gpd1l, Glycerol-3-phosphate dehydrogenase 1-like protein in Xenopus tropicalis [Q6P824]

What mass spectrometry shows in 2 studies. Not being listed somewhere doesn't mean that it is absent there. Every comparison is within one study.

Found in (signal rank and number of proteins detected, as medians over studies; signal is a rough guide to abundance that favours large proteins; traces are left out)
• back skin  #630 of 2100 (1 study)
• toe tip  #670 of 2300 (1 study)
• toe tip with claw  #700 of 2100 (1 study)
• embryo  #850 of 1900 (1 study)